Ncoa5, Nuclear receptor coactivator 5 in Rattus norvegicus [D3ZEI6]

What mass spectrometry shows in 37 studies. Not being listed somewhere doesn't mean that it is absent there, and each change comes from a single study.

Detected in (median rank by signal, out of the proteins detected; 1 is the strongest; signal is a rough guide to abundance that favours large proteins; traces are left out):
INS-1 cells | rank 1100 of 5000 (1 study)
R28 cells | rank 1100 of 4200 (1 study)
heart primordium | rank 1600 of 7200 (1 study)
primitive heart tube | rank 1600 of 7100 (1 study)
testis | rank 1400 of 4400 (2 studies, 1100 to 1800)
cortical neurons | rank 1600 of 4700 (1 study)
INS-1E cells | rank 2400 of 10000 (1 study)
nucleus accumbens | rank 1900 of 5900 (2 studies, 790 to 3100)
spermatocytes | rank 1700 of 4300 (1 study)
spermatids | rank 1800 of 4200 (1 study)
oligodendrocyte precursor cells | rank 1600 of 3400 (1 study)
visual cortex | rank 1200 of 1900 (1 study)
thymus | rank 1700 of 3800 (1 study)
hippocampus | rank 2500 of 6800 (4 studies, 2500 to 3200)
medial amygdala | rank 2200 of 4500 (1 study)
bone marrow mesenchymal stromal cells | rank 2800 of 7300 (1 study)
lung | rank 3000 of 7600 (2 studies, 2700 to 3200)
atrial cardiomyocytes | rank 2300 of 4400 (1 study)
prostate | rank 2200 of 3900 (1 study)
kidney tubules | rank 2700 of 5900 (1 study)
cerebellum molecular layer | rank 2600 of 5100 (1 study)
Sertoli cells | rank 2400 of 4400 (1 study)
heart | rank 3200 of 6700 (1 study)
NR8383 cells | rank 3000 of 6000 (1 study)
cardiomyocytes | rank 2900 of 4800 (2 studies, 2600 to 3100)
medial prefrontal cortex | rank 2800 of 4500 (1 study)
neurointermediate lobe of pituitary | rank 3600 of 7300 (2 studies, 3500 to 3700)
cerebellar white matter | rank 3000 of 4900 (1 study)
submandibular gland | rank 2900 of 4700 (1 study)
glomerulus | rank 3500 of 6200 (1 study)
frontal cortex | rank 3800 of 6700 (1 study)
left atrium | rank 3700 of 5600 (1 study)
right atrium | rank 3700 of 5700 (1 study)
kidney | rank 4200 of 7300 (3 studies, 3100 to 4200)

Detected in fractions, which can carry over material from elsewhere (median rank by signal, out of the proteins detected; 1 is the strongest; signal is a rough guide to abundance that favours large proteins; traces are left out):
forebrain, nucleus | rank 49 of 850 (1 study)
INS-1E cells, nucleus | rank 510 of 9300 (1 study)

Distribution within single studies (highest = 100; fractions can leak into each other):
testis 100, lung 28, kidney 22
fractions of INS-1E cells: nucleus 100, whole 9, membranes 3, cytoplasm 1

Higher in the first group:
7-day myotubes vs undifferentiated myoblasts [membrane-enriched fraction of rat L6 myoblast cell line differentiated into myotubes]: 1.3x (n=3)

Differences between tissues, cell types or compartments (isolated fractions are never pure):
cytoplasm vs total lysate [Rattus norvegicus INS-1E cells]: 8.7x lower (n=3)
membrane fraction vs total lysate [Rattus norvegicus INS-1E cells]: 3.5x lower (n=3)
nucleus vs total lysate [Rattus norvegicus INS-1E cells]: 11x higher (n=3)
testis vs kidney [Rattus norvegicus]: 4.5x higher (n=4)